LOC563082 (Complexin 2), Danio rerio

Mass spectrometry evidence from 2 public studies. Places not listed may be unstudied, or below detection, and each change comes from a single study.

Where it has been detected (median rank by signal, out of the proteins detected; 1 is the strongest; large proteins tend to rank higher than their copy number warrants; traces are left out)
telencephalon — #110 of 700 (1 study)
tectum and habenula — #140 of 720 (1 study)
medulla oblongata — #220 of 580 (1 study)
larva — #1800 of 6000 (1 study)